**PC 18:0_22:4**

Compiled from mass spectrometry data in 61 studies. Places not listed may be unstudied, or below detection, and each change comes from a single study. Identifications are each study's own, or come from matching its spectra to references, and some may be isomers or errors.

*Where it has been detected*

blood plasma (Homo sapiens) [8 studies]
liver (Mus musculus) [6 studies]
heart (Mus musculus) [3 studies]
blood plasma (Mus musculus) [3 studies]
blood serum (Homo sapiens) [2 studies]
left ventricle (Homo sapiens) [2 studies]
MDA-MB-231 cells (Homo sapiens) [2 studies]
MIA PaCa-2 cells (Homo sapiens) [2 studies]
Hep3B cells (Homo sapiens) [2 studies]
brain (Mus musculus) [2 studies]
skeletal muscle (Mus musculus) [2 studies]
bone marrow-derived macrophages (Mus musculus) [2 studies]
basal ganglia (Mus musculus) [2 studies]
cerebellum (Mus musculus) [2 studies]
cerebral cortex (Mus musculus) [2 studies]
hippocampus (Mus musculus) [2 studies]
hypothalamus (Mus musculus) [2 studies]
medulla (Mus musculus) [2 studies]
midbrain (Mus musculus) [2 studies]
olfactory bulb (Mus musculus) [2 studies]
pons (Mus musculus) [2 studies]
thalamus (Mus musculus) [2 studies]
right ventricle (Ovis aries) [2 studies]
blood plasma (Rattus norvegicus) [2 studies]
1771 cells (Canis lupus familiaris) [1 study]
17CM98 cells (Canis lupus familiaris) [1 study]
Abram cells (Canis lupus familiaris) [1 study]
Angus cells (Canis lupus familiaris) [1 study]
Bliley cells (Canis lupus familiaris) [1 study]
C2 cells (Canis lupus familiaris) [1 study]
CML10C2 cells (Canis lupus familiaris) [1 study]
CML6M cells (Canis lupus familiaris) [1 study]
CMT12 cells (Canis lupus familiaris) [1 study]
CMT27 cells (Canis lupus familiaris) [1 study]
CTAC cells (Canis lupus familiaris) [1 study]
Cindy-HSA cells (Canis lupus familiaris) [1 study]
D17 cells (Canis lupus familiaris) [1 study]
DH82 cells (Canis lupus familiaris) [1 study]
Den-HSA cells (Canis lupus familiaris) [1 study]
Gracie cells (Canis lupus familiaris) [1 study]
HMPOS cells (Canis lupus familiaris) [1 study]
Jones cells (Canis lupus familiaris) [1 study]
Kinsey cells (Canis lupus familiaris) [1 study]
McKinley cells (Canis lupus familiaris) [1 study]
Moresco cells (Canis lupus familiaris) [1 study]
Nike cells (Canis lupus familiaris) [1 study]
OS24 cells (Canis lupus familiaris) [1 study]
OSA8 cells (Canis lupus familiaris) [1 study]
PARKS cells (Canis lupus familiaris) [1 study]
SB cells (Canis lupus familiaris) [1 study]
STSA-1 cells (Canis lupus familiaris) [1 study]
Tyler1 cells (Canis lupus familiaris) [1 study]
Tyler2 cells (Canis lupus familiaris) [1 study]
Yamane cells (Canis lupus familiaris) [1 study]
skeletal muscle (Danio rerio) [1 study]
dried blood spots (Homo sapiens) [1 study]
tongue (Homo sapiens) [1 study]
subcutaneous adipose tissue (Homo sapiens) [1 study]
visceral adipose tissue (Homo sapiens) [1 study]
umbilical cord blood plasma (Homo sapiens) [1 study]
HCT116 spheroids (Homo sapiens) [1 study]
HT-29 spheroids (Homo sapiens) [1 study]
aortic valve (Homo sapiens) [1 study]
U2OS cells (Homo sapiens) [1 study]
MCF-7 cells (Homo sapiens) [1 study]
T-47D cells (Homo sapiens) [1 study]
A549 cells (Homo sapiens) [1 study]
PANC-1 cells (Homo sapiens) [1 study]
HT-1080 cells (Homo sapiens) [1 study]
brain (Mesocricetus auratus) [1 study]
adrenal gland (Mus musculus) [1 study]
eye (Mus musculus) [1 study]
small intestine (Mus musculus) [1 study]
testis (Mus musculus) [1 study]
white adipose tissue (Mus musculus) [1 study]
skin (Mus musculus) [1 study]
retina (Mus musculus) [1 study]
ear skin (Mus musculus) [1 study]
embryonic fibroblasts (Mus musculus) [1 study]
adipose tissue (Mus musculus) [1 study]
KPC cells (Mus musculus) [1 study]
heart ventricle (Mus musculus) [1 study]
liver tumor (Mus musculus) [1 study]
cultured cells (Mycoplasma mycoides) [1 study]
white adipose tissue (Myotis lucifugus) [1 study]
blood serum (Rattus norvegicus) [1 study]
gastrocnemius muscle (Rattus norvegicus) [1 study]
heart (Rattus norvegicus) [1 study]
lung (Rattus norvegicus) [1 study]
brown adipose tissue (Rattus norvegicus) [1 study]

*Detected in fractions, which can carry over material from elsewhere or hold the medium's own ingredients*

skeletal muscle, mitochondria (Homo sapiens) [1 study]
endothelial cells, extracellular vesicles (Mus musculus) [1 study]
heart, mitochondria (Mus musculus) [1 study]
kidney cortex, mitochondria (Rattus norvegicus) [1 study]

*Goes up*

lauric acid-rich diet vs normal chow, both with vehicle [plasma of female mice with experimental autoimmune encephalomyelitis]: 1.6-fold (n=9)
high-fat diet vs low-fat control diet, before meal [blood plasma of rats fed a high-fat diet vs blood plasma of rats fed a low-fat control diet]: 2.4-fold (n=10)
high-fat diet vs low-fat control diet, after meal [blood plasma of rats fed a high-fat diet vs blood plasma of rats fed a low-fat control diet]: 2-fold (n=10)
TLR3 ligand (48 h) vs untreated [bone marrow-derived macrophages from male C57BL/6J mice]: 2.8-fold (n=4)
TLR4 ligand (48 h) vs untreated [bone marrow-derived macrophages from male C57BL/6J mice]: 2.3-fold (n=4)
TLR7 ligand (48 h) vs no ligand, both preloaded with acetylated LDL [bone marrow-derived macrophages from male C57BL/6J mice]: 1.5-fold (n=4)
TLR3 ligand (24 h) vs untreated [bone marrow-derived macrophages differentiated in culture from C57BL/6J mice]: 3.3-fold (n=4)
TLR4 ligand (24 h) vs untreated [bone marrow-derived macrophages differentiated in culture from C57BL/6J mice]: 2.3-fold (n=4)
TLR3 ligand (48 h) vs untreated [bone marrow-derived macrophages differentiated in culture from C57BL/6J mice]: 2.4-fold (n=4)
TLR4 ligand (48 h) vs untreated [bone marrow-derived macrophages differentiated in culture from C57BL/6J mice]: 1.8-fold (n=4)
TLR3 ligand (48 h) vs untreated, wild type [bone marrow-derived macrophages from C57BL/6J mice]: 3.2-fold (n=3)
TLR4 ligand (48 h) vs untreated, wild type [bone marrow-derived macrophages from C57BL/6J mice]: 2.3-fold (n=4)
TLR3 ligand (48 h) vs untreated [bone marrow-derived macrophages from C57BL/6J mice]: 3-fold (n=4)
TLR4 ligand (48 h) vs untreated [bone marrow-derived macrophages from C57BL/6J mice]: 2.1-fold (n=4)
TLR4 ligand (48 h) vs untreated, in MyD88 knockout [bone marrow-derived macrophages from C57BL/6J mice]: 2-fold (n=4)
TLR3 ligand vs untreated [bone marrow-derived macrophages from C57BL/6J mice, wild-type]: 3.9-fold (n=4)
TLR4 ligand vs untreated [bone marrow-derived macrophages from C57BL/6J mice, wild-type]: 1.7-fold (n=4)
TLR4 ligand plus interferon-gamma vs untreated [bone marrow-derived macrophages from C57BL/6J mice, wild-type]: 2.8-fold (n=4)
Spade vs wild type at 10 weeks [ear skin of mice at 10 weeks of age]: 2.4-fold (n=3)
dilated cardiomyopathy vs non-transgenic, both on standard chow [ventricles of 26-week-old female mice]: 1.7-fold (n=8)
dilated cardiomyopathy vs non-transgenic, both on standard chow [ventricles of 26-week-old male mice]: 2-fold (n=7)
chronic 10% CCl4 vs olive oil control [liver of adult male mice]: 1.6-fold (n=6)
giredestrant plus palbociclib (7 days) vs DMSO [human MCF-7 breast cancer cells]: 1.8-fold (n=4)

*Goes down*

Fads2 knockout vs wild type [adrenal gland of 8-10 week old male C57BL/6J mice]: 10-fold (n=3)
alkylglycerol diet vs standard chow, in dilated cardiomyopathy [blood plasma of 26-week-old female mice]: 2-fold (n=7)
alkylglycerol diet vs standard chow, in non-transgenic mice [blood plasma of 26-week-old female mice]: 2.7-fold (n=11)
alkylglycerol diet vs standard chow, in dilated cardiomyopathy [blood plasma of 26-week-old male mice]: 1.8-fold (n=8)
streptozotocin-induced diabetes (16 weeks) vs non-diabetic vehicle [blood plasma of adult male FVB/NJ mice]: 1.6-fold (n=6)
TLR7 ligand (48 h) vs untreated [bone marrow-derived macrophages from male C57BL/6J mice]: 1.8-fold (n=4)
Fads2 knockout vs wild type [brain of 8-10 week old male C57BL/6J mice]: 1.7-fold (n=3)
Fads2 knockout vs wild type [eye of 8-10 week old male C57BL/6J mice]: 2.6-fold (n=3)
Scd1-defective (Scd1 ab-2J) vs wild type [liver of 6-week-old male C57BL/6J mice]: 1.6-fold (n=5)
Fads2 knockout vs wild type [skeletal muscle of 8-10 week old male C57BL/6J mice]: 2.5-fold (n=3)
Scd1-defective (Scd1 ab-2J) vs wild type [hind leg skeletal muscle of 6-week-old male C57BL/6J mice]: 1.7-fold (n=5)
Scd1-defective (Scd1 ab-2J) vs wild type [skin of 6-week-old male C57BL/6J mice]: 1.8-fold (n=5)
Fads2 knockout vs wild type [small intestine of 8-10 week old male C57BL/6J mice]: 4.4-fold (n=3)
Fads2 knockout vs wild type [testis of 8-10 week old male C57BL/6J mice]: 4.8-fold (n=3)